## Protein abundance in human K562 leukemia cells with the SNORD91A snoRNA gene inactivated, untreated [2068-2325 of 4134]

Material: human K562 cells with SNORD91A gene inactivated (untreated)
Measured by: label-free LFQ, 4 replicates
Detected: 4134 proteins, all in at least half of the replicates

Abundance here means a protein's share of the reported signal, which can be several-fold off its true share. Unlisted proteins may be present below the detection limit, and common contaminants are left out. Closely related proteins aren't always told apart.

| rank | gene name | accession | protein name | amount (ppm) | seen in |
| --- | --- | --- | --- | --- | --- |
| 2068 | HM13 | Q8TCT9 | Signal peptide peptidase | 61 | 4/4 |
| 2069 | PARN | O95453 | Poly(A)-specific ribonuclease PARN | 61 | 4/4 |
| 2070 | TMEM263 | Q8WUH6 | Transmembrane protein 263 | 61 | 4/4 |
| 2071 | EED | O75530 | Polycomb protein EED | 61 | 4/4 |
| 2072 | PPP1R7 | Q15435 | Protein phosphatase 1 regulatory subunit 7 | 61 | 4/4 |
| 2073 | UBA5 | Q9GZZ9 | Ubiquitin-like modifier-activating enzyme 5 | 61 | 4/4 |
| 2074 | PRKAA1 | Q13131 | 5'-AMP-activated protein kinase catalytic subunit alpha-1 | 61 | 4/4 |
| 2075 | MRPS35 | P82673 | Small ribosomal subunit protein mS35 | 61 | 4/4 |
| 2076 | FASTKD2 | Q9NYY8 | FAST kinase domain-containing protein 2, mitochondrial | 61 | 4/4 |
| 2077 | NKRF | O15226 | NF-kappa-B-repressing factor | 60 | 4/4 |
| 2078 | RPRD1B | Q9NQG5 | Regulation of nuclear pre-mRNA domain-containing protein 1B | 60 | 4/4 |
| 2079 | PPIL3 | Q9H2H8 | Peptidyl-prolyl cis-trans isomerase-like 3 | 60 | 4/4 |
| 2080 | AQR | O60306 | RNA helicase aquarius | 60 | 4/4 |
| 2081 | DDX41 | Q9UJV9 | Probable ATP-dependent RNA helicase DDX41 | 60 | 4/4 |
| 2082 | NUP160 | Q12769 | Nuclear pore complex protein Nup160 | 60 | 4/4 |
| 2083 | UBXN7 | O94888 | UBX domain-containing protein 7 | 60 | 4/4 |
| 2084 | WDR26 | Q9H7D7 | WD repeat-containing protein 26 | 60 | 4/4 |
| 2085 | TMT1A | Q9H8H3 | Thiol S-methyltransferase TMT1A | 60 | 4/4 |
| 2086 | DNAJC2 | Q99543 | DnaJ homolog subfamily C member 2 | 60 | 4/4 |
| 2087 | KPNA6/KPNA5 | O60684 | Importin subunit alpha-7 | 60 | 4/4 |
| 2088 | YDJC | A8MPS7 | Carbohydrate deacetylase | 60 | 4/4 |
| 2089 | MRPL1 | Q9BYD6 | Large ribosomal subunit protein uL1m | 60 | 4/4 |
| 2090 | APIP | Q96GX9 | Methylthioribulose-1-phosphate dehydratase | 60 | 4/4 |
| 2091 | NIPSNAP2 | O75323 | Protein NipSnap homolog 2 | 60 | 4/4 |
| 2092 | SLC38A5 | Q8WUX1 | Sodium-coupled neutral amino acid transporter 5 | 60 | 4/4 |
| 2093 | RBM22 | Q9NW64 | Pre-mRNA-splicing factor RBM22 | 60 | 4/4 |
| 2094 | TELO2 | Q9Y4R8 | Telomere length regulation protein TEL2 homolog | 60 | 4/4 |
| 2095 | POLRMT | O00411 | DNA-directed RNA polymerase, mitochondrial | 60 | 4/4 |
| 2096 | ASAH1 | Q13510 | Acid ceramidase | 60 | 4/4 |
| 2097 | PPP4C | P60510 | Serine/threonine-protein phosphatase 4 catalytic subunit | 60 | 4/4 |
| 2098 | SEPTIN8 | Q92599 | Septin-8 | 60 | 4/4 |
| 2099 | CYFIP1 | Q7L576 | Cytoplasmic FMR1-interacting protein 1 | 60 | 4/4 |
| 2100 | SLC4A1AP | Q9BWU0 | Kanadaptin | 60 | 4/4 |
| 2101 | CNP | P09543 | 2',3'-cyclic-nucleotide 3'-phosphodiesterase | 59 | 4/4 |
| 2102 | RNASET2 | O00584 | Ribonuclease T2 | 59 | 4/4 |
| 2103 | ARL3 | P36405 | ADP-ribosylation factor-like protein 3 | 59 | 4/4 |
| 2104 | MRPL37 | Q9BZE1 | Large ribosomal subunit protein mL37 | 59 | 4/4 |
| 2105 | OGFOD1 | Q8N543 | Prolyl 3-hydroxylase OGFOD1 | 59 | 4/4 |
| 2106 | EFR3A | Q14156 | Protein EFR3 homolog A | 59 | 4/4 |
| 2107 | WIPI2 | Q9Y4P8 | WD repeat domain phosphoinositide-interacting protein 2 | 59 | 3/4 |
| 2108 | ACSS2 | Q9NR19 | Acetyl-coenzyme A synthetase, cytoplasmic | 59 | 4/4 |
| 2109 | MRPS30 | Q9NP92 | Large ribosomal subunit protein mL65 | 59 | 4/4 |
| 2110 | F11R | Q9Y624 | Junctional adhesion molecule A | 59 | 4/4 |
| 2111 | STAG2 | Q8N3U4 | Cohesin subunit SA-2 | 59 | 4/4 |
| 2112 | CCDC71L | Q8N9Z2 | Coiled-coil domain-containing protein 71L | 59 | 4/4 |
| 2113 | MRI1 | Q9BV20 | Methylthioribose-1-phosphate isomerase | 59 | 4/4 |
| 2114 | GNAS | P63092 | Guanine nucleotide-binding protein G(s) subunit alpha isoforms short | 59 | 4/4 |
| 2115 | LRWD1 | Q9UFC0 | Leucine-rich repeat and WD repeat-containing protein 1 | 59 | 4/4 |
| 2116 | VBP1 | P61758 | Prefoldin subunit 3 | 59 | 4/4 |
| 2117 | PRKCI | P41743 | Protein kinase C iota type | 59 | 4/4 |
| 2118 | NELFCD | Q8IXH7 | Negative elongation factor C/D | 59 | 4/4 |
| 2119 | TMX2 | Q9Y320 | Thioredoxin-related transmembrane protein 2 | 59 | 4/4 |
| 2120 | STUB1 | Q9UNE7 | E3 ubiquitin-protein ligase CHIP | 59 | 4/4 |
| 2121 | TSFM | P43897 | Elongation factor Ts, mitochondrial | 59 | 4/4 |
| 2122 | CPSF1 | Q10570 | Cleavage and polyadenylation specificity factor subunit 1 | 59 | 4/4 |
| 2123 | SCRIB | Q14160 | Protein scribble homolog | 58 | 4/4 |
| 2124 | JMJD6 | Q6NYC1 | Bifunctional arginine demethylase and lysyl-hydroxylase JMJD6 | 58 | 4/4 |
| 2125 | SRPK2 | P78362 | SRSF protein kinase 2 | 58 | 4/4 |
| 2126 | UBA3 | Q8TBC4 | NEDD8-activating enzyme E1 catalytic subunit | 58 | 4/4 |
| 2127 | DOCK8 | Q8NF50 | Dedicator of cytokinesis protein 8 | 58 | 4/4 |
| 2128 | ALG8 | Q9BVK2 | Dolichyl pyrophosphate Glc1Man9GlcNAc2 alpha-1,3-glucosyltransferase | 58 | 4/4 |
| 2129 | GALK1 | P51570 | Galactokinase | 58 | 4/4 |
| 2130 | CBX1 | P83916 | Chromobox protein homolog 1 | 58 | 4/4 |
| 2131 | TACO1 | Q9BSH4 | Translational activator of cytochrome c oxidase 1 | 58 | 4/4 |
| 2132 | DDX47 | Q9H0S4 | Probable ATP-dependent RNA helicase DDX47 | 58 | 4/4 |
| 2133 | RDH13 | Q8NBN7 | Retinol dehydrogenase 13 | 58 | 4/4 |
| 2134 | NOL10 | Q9BSC4 | Nucleolar protein 10 | 58 | 4/4 |
| 2135 | ZC3H4 | Q9UPT8 | Zinc finger CCCH domain-containing protein 4 | 58 | 4/4 |
| 2136 | SRCAP | Q6ZRS2 | Helicase SRCAP | 58 | 4/4 |
| 2137 | COPS4 | Q9BT78 | COP9 signalosome complex subunit 4 | 58 | 4/4 |
| 2138 | PAAF1 | Q9BRP4 | Proteasomal ATPase-associated factor 1 | 58 | 4/4 |
| 2139 | CENPV | Q7Z7K6 | Centromere protein V | 58 | 4/4 |
| 2140 | MYADM | Q96S97 | Myeloid-associated differentiation marker | 58 | 3/4 |
| 2141 | NDUFAF3 | Q9BU61 | NADH dehydrogenase [ubiquinone] 1 alpha subcomplex assembly factor 3 | 58 | 4/4 |
| 2142 | CASP8 | Q14790 | Caspase-8 | 58 | 4/4 |
| 2143 | MRPL39 | Q9NYK5 | Large ribosomal subunit protein mL39 | 58 | 4/4 |
| 2144 | ABI1 | Q8IZP0 | Abl interactor 1 | 58 | 4/4 |
| 2145 | STRBP | Q96SI9 | Spermatid perinuclear RNA-binding protein | 58 | 4/4 |
| 2146 | ERCC2 | P18074 | General transcription and DNA repair factor IIH helicase subunit XPD | 57 | 4/4 |
| 2147 | DDX24 | Q9GZR7 | ATP-dependent RNA helicase DDX24 | 57 | 4/4 |
| 2148 | TJP1 | Q07157 | Tight junction protein 1 | 57 | 4/4 |
| 2149 | CHAF1B | Q13112 | Chromatin assembly factor 1 subunit B | 57 | 4/4 |
| 2150 | ELOVL5 | Q9NYP7 | Very long chain fatty acid elongase 5 | 57 | 4/4 |
| 2151 | LARP4 | Q71RC2 | La-related protein 4 | 57 | 4/4 |
| 2152 | AFDN | P55196 | Afadin | 57 | 4/4 |
| 2153 | RAB3GAP1 | Q15042 | Rab3 GTPase-activating protein catalytic subunit | 57 | 4/4 |
| 2154 | GNB1L | Q9BYB4 | Guanine nucleotide-binding protein subunit beta-like protein 1 | 57 | 4/4 |
| 2155 | AGTRAP | Q6RW13 | Type-1 angiotensin II receptor-associated protein | 57 | 4/4 |
| 2156 | DHX38 | Q92620 | Pre-mRNA-splicing factor ATP-dependent RNA helicase PRP16 | 57 | 4/4 |
| 2157 | VMP1 | Q96GC9 | Vacuole membrane protein 1 | 57 | 4/4 |
| 2158 | MRPL23 | Q16540 | Large ribosomal subunit protein uL23m | 57 | 4/4 |
| 2159 | DDX10 | Q13206 | Probable ATP-dependent RNA helicase DDX10 | 57 | 4/4 |
| 2160 | ARHGEF1 | Q92888 | Rho guanine nucleotide exchange factor 1 | 57 | 4/4 |
| 2161 | BABAM2 | Q9NXR7 | BRISC and BRCA1-A complex member 2 | 57 | 4/4 |
| 2162 | SF3B6 | Q9Y3B4 | Splicing factor 3B subunit 6 | 57 | 4/4 |
| 2163 | TBC1D15 | Q8TC07 | TBC1 domain family member 15 | 57 | 4/4 |
| 2164 | CDC27 | P30260 | Cell division cycle protein 27 homolog | 57 | 4/4 |
| 2165 | PIGR | P01833 | Polymeric immunoglobulin receptor | 57 | 4/4 |
| 2166 | UBE4B | O95155 | Ubiquitin conjugation factor E4 B | 56 | 4/4 |
| 2167 | HIGD1A | Q9Y241 | HIG1 domain family member 1A, mitochondrial | 56 | 4/4 |
| 2168 | MTHFR | P42898 | Methylenetetrahydrofolate reductase (NADPH) | 56 | 4/4 |
| 2169 | MSMO1 | Q15800 | Methylsterol monooxygenase 1 | 56 | 3/4 |
| 2170 | CNOT2 | Q9NZN8 | CCR4-NOT transcription complex subunit 2 | 56 | 4/4 |
| 2171 | ASF1A | Q9Y294 | Histone chaperone ASF1A | 56 | 4/4 |
| 2172 | RWDD1 | Q9H446 | RWD domain-containing protein 1 | 56 | 4/4 |
| 2173 | THOC5 | Q13769 | THO complex subunit 5 | 56 | 4/4 |
| 2174 | ARID1A | O14497 | AT-rich interactive domain-containing protein 1A | 56 | 4/4 |
| 2175 | WBP2 | Q969T9 | WW domain-binding protein 2 | 56 | 4/4 |
| 2176 | NDUFS6 | O75380 | NADH dehydrogenase [ubiquinone] iron-sulfur protein 6, mitochondrial | 56 | 4/4 |
| 2177 | GSE1 | Q14687 | Genetic suppressor element 1 | 56 | 4/4 |
| 2178 | BUD23 | O43709 | 18S rRNA (guanine-N(7))-methyltransferase | 56 | 4/4 |
| 2179 | ARID2 | Q68CP9 | AT-rich interactive domain-containing protein 2 | 56 | 4/4 |
| 2180 | TM9SF3 | Q9HD45 | Transmembrane 9 superfamily member 3 | 56 | 4/4 |
| 2181 | CTNNBL1 | Q8WYA6 | Beta-catenin-like protein 1 | 56 | 4/4 |
| 2182 | TTC27 | Q6P3X3 | Tetratricopeptide repeat protein 27 | 56 | 4/4 |
| 2183 | AARS2 | Q5JTZ9 | Alanine--tRNA ligase, mitochondrial | 56 | 4/4 |
| 2184 | ESYT2 | A0FGR8 | Extended synaptotagmin-2 | 56 | 4/4 |
| 2185 | CD81 | P60033 | CD81 antigen | 56 | 3/4 |
| 2186 | GOLGA3 | Q08378 | Golgin subfamily A member 3 | 56 | 4/4 |
| 2187 | ACYP1 | P07311 | Acylphosphatase-1 | 56 | 4/4 |
| 2188 | CCDC12 | Q8WUD4 | Coiled-coil domain-containing protein 12 | 56 | 4/4 |
| 2189 | TOP3A | Q13472 | DNA topoisomerase 3-alpha | 56 | 4/4 |
| 2190 | PTPN23 | Q9H3S7 | Tyrosine-protein phosphatase non-receptor type 23 | 56 | 4/4 |
| 2191 | FAM98A | Q8NCA5 | Protein FAM98A | 55 | 4/4 |
| 2192 | KPNA3 | O00505 | Importin subunit alpha-4 | 55 | 4/4 |
| 2193 | GRPEL1 | Q9HAV7 | GrpE protein homolog 1, mitochondrial | 55 | 4/4 |
| 2194 | OSBPL8 | Q9BZF1 | Oxysterol-binding protein-related protein 8 | 55 | 4/4 |
| 2195 | PPP1R9B | Q96SB3 | Neurabin-2 | 55 | 4/4 |
| 2196 | IWS1 | Q96ST2 | Protein IWS1 homolog | 55 | 4/4 |
| 2197 | ATP6V0D1 | P61421 | V-type proton ATPase subunit d 1 | 55 | 4/4 |
| 2198 | PCID2 | Q5JVF3 | PCI domain-containing protein 2 | 55 | 4/4 |
| 2199 | HMGCL | P35914 | Hydroxymethylglutaryl-CoA lyase, mitochondrial | 55 | 4/4 |
| 2200 | DCPS | Q96C86 | m7GpppX diphosphatase | 55 | 4/4 |
| 2201 | PRC1 | O43663 | Protein regulator of cytokinesis 1 | 55 | 4/4 |
| 2202 | ZW10 | O43264 | Centromere/kinetochore protein zw10 homolog | 55 | 4/4 |
| 2203 | POLR2A | P24928 | DNA-directed RNA polymerase II subunit RPB1 | 55 | 4/4 |
| 2204 | RB1 | P06400 | Retinoblastoma-associated protein | 55 | 4/4 |
| 2205 | ALDH16A1 | Q8IZ83 | Aldehyde dehydrogenase family 16 member A1 | 55 | 4/4 |
| 2206 | MRPL15 | Q9P015 | Large ribosomal subunit protein uL15m | 55 | 4/4 |
| 2207 | TRAPPC3 | O43617 | Trafficking protein particle complex subunit 3 | 55 | 4/4 |
| 2208 | MRPS2 | Q9Y399 | Small ribosomal subunit protein uS2m | 55 | 4/4 |
| 2209 | ARAF | P10398 | Serine/threonine-protein kinase A-Raf | 55 | 4/4 |
| 2210 | LARP7 | Q4G0J3 | La-related protein 7 | 55 | 4/4 |
| 2211 | BMP2K | Q9NSY1 | BMP-2-inducible protein kinase | 55 | 4/4 |
| 2212 | SPTB | P11277 | Spectrin beta chain, erythrocytic | 55 | 4/4 |
| 2213 | NXF1 | Q9UBU9 | Nuclear RNA export factor 1 | 55 | 4/4 |
| 2214 | ROMO1 | P60602 | Reactive oxygen species modulator 1 | 55 | 4/4 |
| 2215 | GNAI2 | P04899 | Guanine nucleotide-binding protein G(i) subunit alpha-2 | 55 | 4/4 |
| 2216 | YTHDF3 | Q7Z739 | YTH domain-containing family protein 3 | 55 | 4/4 |
| 2217 | MPI | P34949 | Mannose-6-phosphate isomerase | 55 | 4/4 |
| 2218 | NLN | Q9BYT8 | Neurolysin, mitochondrial | 55 | 4/4 |
| 2219 | PTPRC | P08575 | Receptor-type tyrosine-protein phosphatase C | 55 | 4/4 |
| 2220 | RAB5A | P20339 | Ras-related protein Rab-5A | 54 | 4/4 |
| 2221 | GCDH | Q92947 | Glutaryl-CoA dehydrogenase, mitochondrial | 54 | 4/4 |
| 2222 | KEAP1 | Q14145 | Kelch-like ECH-associated protein 1 | 54 | 4/4 |
| 2223 | CHD1 | O14646 | Chromodomain-helicase-DNA-binding protein 1 | 54 | 4/4 |
| 2224 | UBQLN2 | Q9UHD9 | Ubiquilin-2 | 54 | 4/4 |
| 2225 | GPD2 | P43304 | Glycerol-3-phosphate dehydrogenase, mitochondrial | 54 | 4/4 |
| 2226 | TMED4 | Q7Z7H5 | Transmembrane emp24 domain-containing protein 4 | 54 | 4/4 |
| 2227 | CCDC50 | Q8IVM0 | Coiled-coil domain-containing protein 50 | 54 | 4/4 |
| 2228 | GPN1 | Q9HCN4 | GPN-loop GTPase 1 | 54 | 4/4 |
| 2229 | DDX54 | Q8TDD1 | ATP-dependent RNA helicase DDX54 | 54 | 4/4 |
| 2230 | TMEM161A | Q9NX61 | Transmembrane protein 161A | 54 | 4/4 |
| 2231 | AGFG1 | P52594 | Arf-GAP domain and FG repeat-containing protein 1 | 54 | 4/4 |
| 2232 | PDE12 | Q6L8Q7 | 2',5'-phosphodiesterase 12 | 54 | 4/4 |
| 2233 | RALB | P11234 | Ras-related protein Ral-B | 54 | 4/4 |
| 2234 | TRMT1L | Q7Z2T5 | tRNA (guanine(27)-N(2))-dimethyltransferase | 54 | 4/4 |
| 2235 | CUL2 | Q13617 | Cullin-2 | 54 | 4/4 |
| 2236 | IDI1 | Q13907 | Isopentenyl-diphosphate Delta-isomerase 1 | 54 | 4/4 |
| 2237 | DHX16 | O60231 | Pre-mRNA-splicing factor ATP-dependent RNA helicase DHX16 | 54 | 4/4 |
| 2238 | FDFT1 | P37268 | Squalene synthase | 54 | 4/4 |
| 2239 | ARMT1 | Q9H993 | Damage-control phosphatase ARMT1 | 53 | 4/4 |
| 2240 | UQCRB | P14927 | Cytochrome b-c1 complex subunit 7 | 53 | 4/4 |
| 2241 | RAB35 | Q15286 | Ras-related protein Rab-35 | 53 | 4/4 |
| 2242 | CWC27 | Q6UX04 | Spliceosome-associated protein CWC27 homolog | 53 | 4/4 |
| 2243 | SLC1A4 | P43007 | Neutral amino acid transporter A | 53 | 4/4 |
| 2244 | EIF4E2 | O60573 | Eukaryotic translation initiation factor 4E type 2 | 53 | 4/4 |
| 2245 | MRPL2 | Q5T653 | Large ribosomal subunit protein uL2m | 53 | 2/4 |
| 2246 | UBL4A | P11441 | Ubiquitin-like protein 4A | 53 | 4/4 |
| 2247 | CDC42EP1 | Q00587 | Cdc42 effector protein 1 | 53 | 3/4 |
| 2248 | UBE2G1 | P62253 | Ubiquitin-conjugating enzyme E2 G1 | 53 | 4/4 |
| 2249 | EFHD2 | Q96C19 | EF-hand domain-containing protein D2 | 53 | 4/4 |
| 2250 | ATXN2 | Q99700 | Ataxin-2 | 53 | 4/4 |
| 2251 | TES | Q9UGI8 | Testin | 53 | 4/4 |
| 2252 | SPAG5 | Q96R06 | Sperm-associated antigen 5 | 53 | 4/4 |
| 2253 | ZCCHC8 | Q6NZY4 | Zinc finger CCHC domain-containing protein 8 | 53 | 4/4 |
| 2254 | ATOX1 | O00244 | Copper transport protein ATOX1 | 53 | 4/4 |
| 2255 | CMIP | Q8IY22 | C-Maf-inducing protein | 53 | 4/4 |
| 2256 | ME1 | P48163 | NADP-dependent malic enzyme | 53 | 4/4 |
| 2257 | GLYR1 | Q49A26 | Cytokine-like nuclear factor N-PAC | 53 | 4/4 |
| 2258 | ARRB1 | P49407 | Beta-arrestin-1 | 52 | 4/4 |
| 2259 | CLN6 | Q9NWW5 | Ceroid-lipofuscinosis neuronal protein 6 | 52 | 4/4 |
| 2260 | CDK9 | P50750 | Cyclin-dependent kinase 9 | 52 | 4/4 |
| 2261 | ERI3 | O43414 | ERI1 exoribonuclease 3 | 52 | 4/4 |
| 2262 | YME1L1 | Q96TA2 | ATP-dependent zinc metalloprotease YME1L1 | 52 | 4/4 |
| 2263 | MRPL4 | Q9BYD3 | Large ribosomal subunit protein uL4m | 52 | 4/4 |
| 2264 | RICTOR | Q6R327 | Rapamycin-insensitive companion of mTOR | 52 | 4/4 |
| 2265 | CFAP298 | P57076 | Cilia- and flagella-associated protein 298 | 52 | 4/4 |
| 2266 | HEXIM1 | O94992 | Protein HEXIM1 | 52 | 4/4 |
| 2267 | ARHGAP18 | Q8N392 | Rho GTPase-activating protein 18 | 52 | 4/4 |
| 2268 | ERAP1 | Q9NZ08 | Endoplasmic reticulum aminopeptidase 1 | 52 | 4/4 |
| 2269 | FBXO7 | Q9Y3I1 | F-box only protein 7 | 52 | 4/4 |
| 2270 | LYN | P07948 | Tyrosine-protein kinase Lyn | 52 | 4/4 |
| 2271 | FOXRED1 | Q96CU9 | FAD-dependent oxidoreductase domain-containing protein 1 | 52 | 4/4 |
| 2272 | NLRP2 | Q9NX02 | NACHT, LRR and PYD domains-containing protein 2 | 52 | 4/4 |
| 2273 | PRKAB1 | Q9Y478 | 5'-AMP-activated protein kinase subunit beta-1 | 52 | 4/4 |
| 2274 | PRIM1 | P49642 | DNA primase small subunit | 52 | 4/4 |
| 2275 | LSM14B | Q9BX40 | Protein LSM14 homolog B | 52 | 4/4 |
| 2276 | PIGS | Q96S52 | GPI-anchor transamidase component PIGS | 52 | 4/4 |
| 2277 | MTIF2 | P46199 | Translation initiation factor IF-2, mitochondrial | 52 | 4/4 |
| 2278 | SMG1 | Q96Q15 | Serine/threonine-protein kinase SMG1 | 52 | 4/4 |
| 2279 | CNOT3 | O75175 | CCR4-NOT transcription complex subunit 3 | 52 | 4/4 |
| 2280 | RRP7A | Q9Y3A4 | Ribosomal RNA-processing protein 7 homolog A | 52 | 4/4 |
| 2281 | CDK5 | Q00535 | Cyclin-dependent kinase 5 | 52 | 4/4 |
| 2282 | SOAT1 | P35610 | Sterol O-acyltransferase 1 | 52 | 4/4 |
| 2283 | MRPS5 | P82675 | Small ribosomal subunit protein uS5m | 52 | 4/4 |
| 2284 | DHPS | P49366 | Deoxyhypusine synthase | 52 | 4/4 |
| 2285 | NDUFA4 | O00483 | Cytochrome c oxidase subunit NDUFA4 | 52 | 4/4 |
| 2286 | GTF2E1 | P29083 | General transcription factor IIE subunit 1 | 52 | 4/4 |
| 2287 | QTRT2 | Q9H974 | Queuine tRNA-ribosyltransferase accessory subunit 2 | 52 | 4/4 |
| 2288 | LIG3 | P49916 | DNA ligase 3 | 52 | 4/4 |
| 2289 | NDUFB10 | O96000 | NADH dehydrogenase [ubiquinone] 1 beta subcomplex subunit 10 | 51 | 4/4 |
| 2290 | RBBP6 | Q7Z6E9 | E3 ubiquitin-protein ligase RBBP6 | 51 | 4/4 |
| 2291 | HERC2 | O95714 | E3 ubiquitin-protein ligase HERC2 | 51 | 4/4 |
| 2292 | LSM4 | Q9Y4Z0 | U6 snRNA-associated Sm-like protein LSm4 | 51 | 4/4 |
| 2293 | ANKHD1 | Q8IWZ3 | Ankyrin repeat and KH domain-containing protein 1 | 51 | 4/4 |
| 2294 | RTF1 | Q92541 | RNA polymerase-associated protein RTF1 homolog | 51 | 4/4 |
| 2295 | NDC1 | Q9BTX1 | Nucleoporin NDC1 | 51 | 4/4 |
| 2296 | LDB1 | Q86U70 | LIM domain-binding protein 1 | 51 | 4/4 |
| 2297 | GEMIN4 | P57678 | Gem-associated protein 4 | 51 | 4/4 |
| 2298 | SIN3A | Q96ST3 | Paired amphipathic helix protein Sin3a | 51 | 4/4 |
| 2299 | EXOC2 | Q96KP1 | Exocyst complex component 2 | 51 | 4/4 |
| 2300 | GMPR | P36959 | GMP reductase 1 | 51 | 4/4 |
| 2301 | SEPTIN6 | Q14141 | Septin-6 | 51 | 4/4 |
| 2302 | ARFGAP1 | Q8N6T3 | ADP-ribosylation factor GTPase-activating protein 1 | 51 | 4/4 |
| 2303 | TOE1 | Q96GM8 | Target of EGR1 protein 1 | 51 | 4/4 |
| 2304 | STX5 | Q13190 | Syntaxin-5 | 51 | 4/4 |
| 2305 | ABHD16A | O95870 | Phosphatidylserine lipase ABHD16A | 51 | 4/4 |
| 2306 | RPUSD2 | Q8IZ73 | Pseudouridylate synthase RPUSD2 | 51 | 4/4 |
| 2307 | HTATSF1 | O43719 | 17S U2 SnRNP complex component HTATSF1 | 51 | 4/4 |
| 2308 | YTHDC1 | Q96MU7 | YTH domain-containing protein 1 | 51 | 4/4 |
| 2309 | EMC10 | Q5UCC4 | ER membrane protein complex subunit 10 | 51 | 4/4 |
| 2310 | NAPA | P54920 | Alpha-soluble NSF attachment protein | 50 | 4/4 |
| 2311 | P3H1 | Q32P28 | Prolyl 3-hydroxylase 1 | 50 | 4/4 |
| 2312 | LSS | P48449 | Lanosterol synthase | 50 | 4/4 |
| 2313 | ATP2B1 | P20020 | Plasma membrane calcium-transporting ATPase 1 | 50 | 4/4 |
| 2314 | XRCC1 | P18887 | DNA repair protein XRCC1 | 50 | 4/4 |
| 2315 | PFKM | P08237 | ATP-dependent 6-phosphofructokinase, muscle type | 50 | 4/4 |
| 2316 | BCAT2 | O15382 | Branched-chain-amino-acid aminotransferase, mitochondrial | 50 | 4/4 |
| 2317 | CRYZL1 | O95825 | Quinone oxidoreductase-like protein 1 | 50 | 4/4 |
| 2318 | MRPL13 | Q9BYD1 | Large ribosomal subunit protein uL13m | 50 | 4/4 |
| 2319 | NAA25 | Q14CX7 | N-alpha-acetyltransferase 25, NatB auxiliary subunit | 50 | 4/4 |
| 2320 | IST1 | P53990 | IST1 homolog | 50 | 4/4 |
| 2321 | EMC2 | Q15006 | ER membrane protein complex subunit 2 | 50 | 4/4 |
| 2322 | EIF1AD | Q8N9N8 | Probable RNA-binding protein EIF1AD | 50 | 4/4 |
| 2323 | CLPTM1L | Q96KA5 | Lipid scramblase CLPTM1L | 50 | 4/4 |
| 2324 | LSM14A | Q8ND56 | Protein LSM14 homolog A | 50 | 4/4 |
| 2325 | MAP3K4 | Q9Y6R4 | Mitogen-activated protein kinase kinase kinase 4 | 50 | 4/4 |